Title: Protein abundance in leaves of in vitro-grown Coffea arabica plantlets [1-279 of 2235]

Leaves were taken from Arabian coffee plantlets grown in vitro and analysed by tandem mass tag proteomics. These green, differentiated leaves serve as the reference tissue for comparison with undifferentiated callus and cell suspension cultures of the same species. Proteins were identified against a Coffea canephora protein database, so many entries carry gene identifiers and no descriptive name.

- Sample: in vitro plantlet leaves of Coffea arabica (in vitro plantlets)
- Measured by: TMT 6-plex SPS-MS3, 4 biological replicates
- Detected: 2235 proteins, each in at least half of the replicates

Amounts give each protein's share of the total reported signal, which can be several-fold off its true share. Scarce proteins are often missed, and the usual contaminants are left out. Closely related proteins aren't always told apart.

1. rbcL (Ribulose bisphosphate carboxylase large chain) from Coffea arabica; 21000 ppm
2. CDP07288 (Catalase isozyme 3); 8700 ppm
3. CDP00127 (Ribulose bisphosphate carboxylase/oxygenase activase 1, chloroplastic); 8100 ppm
4. CDO97702 (Transketolase, chloroplastic); 7700 ppm
5. atpB (ATP synthase subunit beta, chloroplastic) from Coffea arabica; 7000 ppm
6. CDP02430 (Oxygen-evolving enhancer protein 1, chloroplastic); 6300 ppm
7. CDP18560 (Glyceraldehyde-3-phosphate dehydrogenase A, chloroplastic); 5800 ppm
8. CDP03095 (Auxin-binding protein ABP20); 5700 ppm
9. CDP17859 (Oxygen-evolving enhancer protein 2, chloroplastic); 5600 ppm
10. CDP14079; 5500 ppm
11. psaB (Photosystem I P700 chlorophyll a apoprotein A2) from Coffea arabica; 5500 ppm
12. CDP07271 (Glyceraldehyde-3-phosphate dehydrogenase B, chloroplastic); 5500 ppm
13. CDP18583 (RuBisCO large subunit-binding protein subunit beta, chloroplastic); 5400 ppm
14. CDP19007 (Chlorophyll a-b binding protein 36, chloroplastic); 5000 ppm
15. CDP17606 (Photosystem I reaction center subunit III, chloroplastic); 4700 ppm
16. CDP06328 (Chlorophyll a-b binding protein 21, chloroplastic); 4600 ppm
17. CDP15963 (ATP-dependent zinc metalloprotease FTSH 2, chloroplastic); 4600 ppm
18. psaA (Photosystem I P700 chlorophyll a apoprotein A1) from Coffea arabica; 4600 ppm
19. CDP06131; 4600 ppm
20. atpA (ATP synthase subunit alpha, chloroplastic) from Coffea arabica; 4500 ppm
21. CDP20139 (Ribulose bisphosphate carboxylase small chain SSU11A, chloroplastic); 4400 ppm
22. CDP11537 (Chlorophyll a-b binding protein CP26, chloroplastic); 4300 ppm
23. CDO98715; 4200 ppm
24. CDP13574 (Phosphoglycerate kinase, chloroplastic); 4000 ppm
25. CDP13300 (Glyceraldehyde-3-phosphate dehydrogenase 2, cytosolic); 4000 ppm
26. CDP15352 (Peroxiredoxin-2E, chloroplastic); 3900 ppm
27. psbD (Photosystem II D2 protein) from Coffea arabica; 3900 ppm
28. CDP07072 (RuBisCO large subunit-binding protein subunit alpha, chloroplastic); 3600 ppm
29. CDP02111 (Carbonic anhydrase, chloroplastic); 3400 ppm
30. CDO98310; 3400 ppm
31. CDP15353 (Enolase); 3400 ppm
32. CDP20929; 3400 ppm
33. CDP06535 (Fructose-1,6-bisphosphatase, chloroplastic); 3400 ppm
34. CDO99040 (Photosystem I reaction center subunit II, chloroplastic); 3400 ppm
35. CDP04419 (Aminomethyltransferase, mitochondrial); 3300 ppm
36. RBCS2 (Ribulose bisphosphate carboxylase small subunit, chloroplastic 2) from Nicotiana sylvestris; 3100 ppm
37. CDP16893 (Acidic endochitinase); 3100 ppm
38. rbcL (Ribulose bisphosphate carboxylase large chain) from Borago officinalis; 3000 ppm
39. CDP00197 (MLP-like protein 423); 3000 ppm
40. CDP21410 (Pterocarpan synthase 1); 3000 ppm
41. CDP12577 (Tubulin beta-7 chain); 3000 ppm
42. CDP07060 (Cell division cycle protein 48 homolog); 3000 ppm
43. CDP01892 (Ferredoxin--NADP reductase, leaf-type isozyme, chloroplastic); 2800 ppm
44. CDO99700 (Oxygen-evolving enhancer protein 3, chloroplastic); 2800 ppm
45. CDP13679 (Heat shock cognate protein 80); 2800 ppm
46. CDP17307; 2800 ppm
47. CDP05910 (Thioredoxin M4, chloroplastic); 2800 ppm
48. CDP16490 (Heat shock 70 kDa protein, mitochondrial); 2700 ppm
49. CDP03050; 2700 ppm
50. CDP04403 (ATP synthase gamma chain, chloroplastic); 2700 ppm
51. psbC (Photosystem II CP43 reaction center protein) from Coffea arabica; 2700 ppm
52. CDP06894 (Germin-like protein 9-3); 2600 ppm
53. CDP06495 (Chlorophyll a-b binding protein CP29.2, chloroplastic); 2600 ppm
54. CDP09547 (Ferredoxin-dependent glutamate synthase 1, chloroplastic/mitochondrial); 2600 ppm
55. CDP08258 (Glycine dehydrogenase (decarboxylating), mitochondrial); 2600 ppm
56. CDP07390; 2500 ppm
57. CDO96912 (GDSL esterase/lipase At1g29670); 2500 ppm
58. CDP10910 (Photosystem II 22 kDa protein, chloroplastic); 2500 ppm
59. CDP16029; 2500 ppm
60. CDP11183; 2500 ppm
61. CDP14198 (Non-specific lipid-transfer protein); 2500 ppm
62. CDP08284 (Elongation factor 2); 2500 ppm
63. CDP10300 (Probable aldo-keto reductase 2); 2500 ppm
64. CDP08728 (Protein CURVATURE THYLAKOID 1A, chloroplastic); 2400 ppm
65. CDO98724; 2400 ppm
66. CDP03826 (Photosystem I reaction center subunit IV B, chloroplastic); 2400 ppm
67. CDP09040 (Heat shock cognate 70 kDa protein); 2400 ppm
68. CDP05985 (Malate dehydrogenase, mitochondrial); 2400 ppm
69. CDP10525 (5-methyltetrahydropteroyltriglutamate--homocysteine methyltransferase); 2300 ppm
70. CDP15387 (Monodehydroascorbate reductase); 2300 ppm
71. CDP15370 (Fructose-bisphosphate aldolase 6, cytosolic); 2300 ppm
72. CDP00161 (2-methylene-furan-3-one reductase); 2300 ppm
73. CDP13994 (Clathrin heavy chain 1); 2300 ppm
74. CDP01506 (14-3-3-like protein 16R); 2300 ppm
75. CDO97216; 2300 ppm
76. CDP02499 (Triacylglycerol lipase OBL1); 2200 ppm
77. CDO99385 (Chaperonin CPN60-2, mitochondrial); 2200 ppm
78. petA (Cytochrome f) from Coffea arabica; 2200 ppm
79. CDP07308; 2200 ppm
80. CDP10617; 2200 ppm
81. CDP06107; 2200 ppm
82. TUFA (Elongation factor Tu, chloroplastic) from Glycine max; 2100 ppm
83. CDP00096 (Triosephosphate isomerase, cytosolic); 2100 ppm
84. CDP18933 (Aldehyde dehydrogenase 1); 2000 ppm
85. CDP10927; 2000 ppm
86. CDP04367 (Chlorophyll a-b binding protein 6A, chloroplastic); 2000 ppm
87. CDO97160 (Presequence protease 1, chloroplastic/mitochondrial); 2000 ppm
88. CDP05887 (Protochlorophyllide reductase, chloroplastic); 2000 ppm
89. atpE (ATP synthase epsilon chain, chloroplastic) from Coffea arabica; 2000 ppm
90. CDP18510; 2000 ppm
91. CDP02128 (Peptidyl-prolyl cis-trans isomerase CYP38, chloroplastic); 2000 ppm
92. CDP18337 (Dirigent protein 11); 1900 ppm
93. CDP08484; 1900 ppm
94. CDO96991 (Fructose-bisphosphate aldolase 2, chloroplastic); 1900 ppm
95. CDP21726 (Miraculin); 1900 ppm
96. psaC (Photosystem I iron-sulfur center) from Dioscorea elephantipes; 1900 ppm
97. CDP01046; 1900 ppm
98. psbA (Photosystem II protein D1) from Coffea arabica; 1800 ppm
99. CDO98024 (Photosystem I reaction center subunit VI, chloroplastic); 1800 ppm
100. CDP08948 (L-ascorbate peroxidase 1, cytosolic); 1800 ppm
101. CDO99529 (Non-classical arabinogalactan protein 30); 1800 ppm
102. CDO99063 (Cysteine synthase); 1700 ppm
103. CDP18990; 1700 ppm
104. CDP10235 (Leucine aminopeptidase 2, chloroplastic); 1700 ppm
105. CDP17964 (UPF0603 protein At1g54780, chloroplastic); 1700 ppm
106. CDP16234 (Fatty acid hydroperoxide lyase, chloroplastic); 1700 ppm
107. CDP13530 (ATP synthase subunit b', chloroplastic); 1600 ppm
108. CDP01688 (Isocitrate dehydrogenase); 1600 ppm
109. CDP11894 (Cytochrome b6-f complex iron-sulfur subunit 1, chloroplastic); 1600 ppm
110. CDP10711 (Patellin-3); 1600 ppm
111. CDP14065 (Sedoheptulose-1,7-bisphosphatase, chloroplastic); 1600 ppm
112. CDP11386 (Actin-11); 1600 ppm
113. CDP04411; 1600 ppm
114. CDP10980; 1600 ppm
115. CDP03987 (Photosystem I reaction center subunit XI, chloroplastic); 1600 ppm
116. CDP03304; 1600 ppm
117. CDP06142; 1600 ppm
118. CDP09104 (Protein PLASTID TRANSCRIPTIONALLY ACTIVE 16, chloroplastic); 1500 ppm
119. CDO97735 (V-type proton ATPase catalytic subunit A); 1500 ppm
120. CDP09734 (Zeaxanthin epoxidase, chloroplastic); 1500 ppm
121. CDP10929 (L-ascorbate peroxidase T, chloroplastic); 1500 ppm
122. CDP00814 (Phosphoglucomutase, cytoplasmic); 1500 ppm
123. CDO98975; 1500 ppm
124. CDO98255; 1500 ppm
125. CDP16886 (Phosphoglycerate kinase, cytosolic); 1500 ppm
126. CDP09617 (Lichenase); 1500 ppm
127. CDP09015; 1500 ppm
128. CDP00492 (Heat shock protein 90-5, chloroplastic); 1400 ppm
129. CDP02702; 1400 ppm
130. CDP03035 (Sucrose synthase); 1400 ppm
131. CDP12284 (Chlorophyll a-b binding protein P4, chloroplastic); 1400 ppm
132. CDP07587 (Allene oxide synthase 2, chloroplastic); 1400 ppm
133. CDP06751 (Adenosine kinase 2); 1400 ppm
134. CDO97468 (Chlorophyll a-b binding protein CP24 10A, chloroplastic); 1400 ppm
135. CDP20847; 1400 ppm
136. CDO98727 (30S ribosomal protein S1, chloroplastic); 1400 ppm
137. CDP03772 (Succinate--CoA ligase); 1400 ppm
138. CDP08969 (Histone H4); 1400 ppm
139. CDP03289 (Probable lactoylglutathione lyase, chloroplastic); 1400 ppm
140. CDP05172 (Short-chain dehydrogenase TIC 32, chloroplastic); 1400 ppm
141. CDO99234 (Malate dehydrogenase); 1400 ppm
142. CDP07342 (Thioredoxin-like protein CDSP32, chloroplastic); 1400 ppm
143. CDP09904 (Elongation factor G-1, chloroplastic); 1400 ppm
144. ATPA (ATP synthase subunit alpha, mitochondrial) from Glycine max; 1300 ppm
145. CDO99889 (Copper transport protein CCH); 1300 ppm
146. CDP14881 (Plasma membrane ATPase 3); 1300 ppm
147. CDP08481 (Serine--glyoxylate aminotransferase); 1300 ppm
148. CDP01168 (ATP synthase delta chain, chloroplastic); 1300 ppm
149. CDP07449; 1300 ppm
150. CDP00716; 1300 ppm
151. CDP03629 (Chloroplast stem-loop binding protein of 41 kDa a, chloroplastic); 1300 ppm
152. VHA-B2 (V-type proton ATPase subunit B2) from Arabidopsis thaliana; 1300 ppm
153. CDP01691 (UTP--glucose-1-phosphate uridylyltransferase); 1300 ppm
154. CDP21297; 1300 ppm
155. CDP09706 (Cysteine proteinase inhibitor 6); 1300 ppm
156. CDP06439 (40S ribosomal protein S4-2); 1200 ppm
157. CDP09752 (Glutathione S-transferase T1); 1200 ppm
158. CDP17188 (26S proteasome regulatory subunit 6A homolog A); 1200 ppm
159. CDO98145 (Phospholipase D alpha 1); 1200 ppm
160. CDP06749 (Isocitrate dehydrogenase); 1200 ppm
161. CDO98283; 1200 ppm
162. CDP01503 (40S ribosomal protein S6); 1200 ppm
163. CDP03266 (NADP-dependent malic enzyme); 1200 ppm
164. CDP03683 (Probable histone H2A variant 1); 1200 ppm
165. CDP01929 (Fructose-bisphosphate aldolase, chloroplastic); 1200 ppm
166. CDP17586 (Tubulin alpha-1 chain); 1200 ppm
167. CDP04159 (Phosphoglycolate phosphatase 1A, chloroplastic); 1200 ppm
168. CDP01546; 1200 ppm
169. CDP07127 (Beta-galactosidase 8); 1200 ppm
170. CDP08545 (DNA damage-repair/toleration protein DRT102); 1200 ppm
171. O24534 (Elongation factor 1-alpha) from Vicia faba; 1200 ppm
172. CDP01803; 1200 ppm
173. CDP13207 (Glutamate--glyoxylate aminotransferase 2); 1100 ppm
174. atpA (ATP synthase subunit alpha, chloroplastic) from Atropa belladonna; 1100 ppm
175. CDO99815 (Malate dehydrogenase); 1100 ppm
176. CDP11563 (Bifunctional monodehydroascorbate reductase and carbonic anhydrase nectarin-3); 1100 ppm
177. CDP00611 (Alpha-xylosidase 1); 1100 ppm
178. P43643 (Elongation factor 1-alpha) from Nicotiana tabacum; 1100 ppm
179. CDP17822 (50S ribosomal protein L1, chloroplastic); 1100 ppm
180. CDP06601 (Protein TIC 62, chloroplastic); 1100 ppm
181. CDP10213; 1100 ppm
182. CDP10479 (Pyrophosphate-energized vacuolar membrane proton pump); 1100 ppm
183. CDO98063 (Heat shock 70 kDa protein 15); 1100 ppm
184. CDP09905 (Hsp70-Hsp90 organizing protein 3); 1100 ppm
185. CDP10719 (60S ribosomal protein L6); 1100 ppm
186. CDP10743; 1100 ppm
187. CDP21402 (Elongation factor Tu, chloroplastic); 1100 ppm
188. CDP00510 (6-phosphogluconate dehydrogenase, decarboxylating 2); 1100 ppm
189. CDP03042 (Peroxiredoxin Q, chloroplastic); 1100 ppm
190. CDP12042 (Puromycin-sensitive aminopeptidase); 1000 ppm
191. CDP04687 (Magnesium-chelatase subunit ChlI, chloroplastic); 1000 ppm
192. RBCS2 (Ribulose bisphosphate carboxylase small subunit, chloroplastic 2) from Solanum tuberosum; 1000 ppm
193. CDP20245 (Norbelladine synthase); 1000 ppm
194. CDP11410 (Abscisic stress-ripening protein 1); 1000 ppm
195. CDO97622 (Stromal 70 kDa heat shock-related protein, chloroplastic); 1000 ppm
196. CDP13668 (Fructose-bisphosphate aldolase 5, cytosolic); 1000 ppm
197. CDO97356; 1000 ppm
198. CDO97994 (RuBisCO large subunit-binding protein subunit beta, chloroplastic); 1000 ppm
199. CDP03645; 1000 ppm
200. CDP12988 (Glycine cleavage system H protein, mitochondrial); 1000 ppm
201. CDP17852 (Acidic endochitinase); 1000 ppm
202. P27774 (Phosphoribulokinase, chloroplastic) from Mesembryanthemum crystallinum; 1000 ppm
203. CDP05740 (Putative aconitate hydratase, cytoplasmic); 1000 ppm
204. CDP08290 (Eukaryotic initiation factor 4A-10); 1000 ppm
205. CDP04794 (GTP-binding nuclear protein Ran-B1); 1000 ppm
206. CDP13340 (Chlorophyll a-b binding protein, chloroplastic); 990 ppm
207. petB (Cytochrome b6) from Coffea arabica; 990 ppm
208. CDP00797 (MLP-like protein 31); 990 ppm
209. atpF (ATP synthase subunit b, chloroplastic) from Coffea arabica; 980 ppm
210. CDP07674 (Citrate synthase, mitochondrial); 970 ppm
211. CDP04069 (Protein TIC110, chloroplastic); 970 ppm
212. CDP20651 (V-type proton ATPase subunit a3); 960 ppm
213. CDO97766 (D-3-phosphoglycerate dehydrogenase 1, chloroplastic); 960 ppm
214. CDO98302 (Glycine--tRNA ligase, mitochondrial 1); 960 ppm
215. CDP10295; 960 ppm
216. CDP02689; 960 ppm
217. CDP11022; 950 ppm
218. CDP02112; 950 ppm
219. CDP07384; 950 ppm
220. CDP12113; 940 ppm
221. CDP03229 (Mitochondrial-processing peptidase subunit alpha); 930 ppm
222. GAPC2 (Glyceraldehyde-3-phosphate dehydrogenase 2, cytosolic) from Oryza sativa; 930 ppm
223. CDP08269 (UDP-sulfoquinovose synthase, chloroplastic); 930 ppm
224. CDP04844 (T-complex protein 1 subunit eta); 930 ppm
225. CDP17505 (Enoyl-[acyl-carrier-protein] reductase); 920 ppm
226. CDP08004 (Calcium sensing receptor, chloroplastic); 920 ppm
227. CDP12195 (Luminal-binding protein 5); 920 ppm
228. CDP21533; 920 ppm
229. CDP04011; 910 ppm
230. CDP02688; 910 ppm
231. CDO98981; 900 ppm
232. CDP13378; 900 ppm
233. CDP02582 (Peroxidase 73); 900 ppm
234. CDO99441; 900 ppm
235. CDP02089; 900 ppm
236. CDP08335; 900 ppm
237. CDP14297; 900 ppm
238. CDP03756 (Dolichyl-diphosphooligosaccharide--protein glycosyltransferase subunit 2); 890 ppm
239. HSP70-7 (Heat shock 70 kDa protein 7, chloroplastic) from Arabidopsis thaliana; 890 ppm
240. CDP04360 (V-type proton ATPase subunit G 1); 880 ppm
241. CDP12070 (Monodehydroascorbate reductase, chloroplastic/mitochondrial); 880 ppm
242. CDO98070; 880 ppm
243. CDP15006; 880 ppm
244. CDP12785 (Actin-2); 870 ppm
245. CDO99410 (3-ketoacyl-CoA thiolase 2, peroxisomal); 870 ppm
246. CDO98761 (ATP-citrate synthase beta chain protein 2); 870 ppm
247. CDP14114 (Villin-4); 860 ppm
248. CDP17035 (Protein translocase subunit SecA, chloroplastic); 860 ppm
249. CDP21112; 860 ppm
250. CDP02799 (Allene oxide cyclase 3, chloroplastic); 850 ppm
251. CDP18326 (Delta-aminolevulinic acid dehydratase 1, chloroplastic); 850 ppm
252. CDP06228 (PsbP domain-containing protein 6, chloroplastic); 850 ppm
253. CDP07747 (Cathepsin B-like protease 2); 850 ppm
254. CDP09233 (Ubiquitin-activating enzyme E1 1); 850 ppm
255. CDO97228; 850 ppm
256. CDP01600 (Probable mannitol dehydrogenase); 840 ppm
257. CDP08001; 840 ppm
258. CDP10970; 840 ppm
259. CDP19574; 830 ppm
260. CDP15270 (Probable pectinesterase/pectinesterase inhibitor 40); 830 ppm
261. CDO99010 (Peroxiredoxin-2F, mitochondrial); 830 ppm
262. CDP06329 (Chlorophyll a-b binding protein 21, chloroplastic); 820 ppm
263. CDO97860 (40S ribosomal protein S3-3); 820 ppm
264. CDO97793; 820 ppm
265. CDP00179 (Benzaldehyde dehydrogenase, mitochondrial); 820 ppm
266. CDP11638 (Acidic endochitinase); 810 ppm
267. CDP01294 (Oryzain beta chain); 810 ppm
268. CDP14047 (60S acidic ribosomal protein P0); 810 ppm
269. CDP02971; 810 ppm
270. CDO98810 (Major allergen Pru ar 1); 810 ppm
271. CDP19913 (Probable cinnamyl alcohol dehydrogenase 9); 800 ppm
272. CDP16242 (Thaumatin-like protein); 800 ppm
273. CDP14556 (Glycerate dehydrogenase); 800 ppm
274. CDO98381 (Guanine nucleotide-binding protein subunit beta-like protein); 800 ppm
275. CDO98217 (40S ribosomal protein SA); 790 ppm
276. CDP12835 (Citrate-binding protein); 790 ppm
277. CDP00288 (Mitochondrial outer membrane protein porin of 36 kDa); 790 ppm
278. CDP08925 (ATP synthase subunit d, mitochondrial); 790 ppm
279. CDP04109 (Plasma membrane-associated cation-binding protein 1); 790 ppm

Chloroplast photosynthetic machinery dominates the top of the list: the Rubisco large and small subunits, Rubisco activase, oxygen-evolving complex subunits of photosystem II, light-harvesting proteins and both photosystem I reaction-centre apoproteins. Catalase and glycine cleavage system T protein also rank high, which is consistent with active photorespiration in photosynthesising leaves. The study used only two biological replicates per tissue, so the four replicate values are repeat measurements of those two samples and are not independent.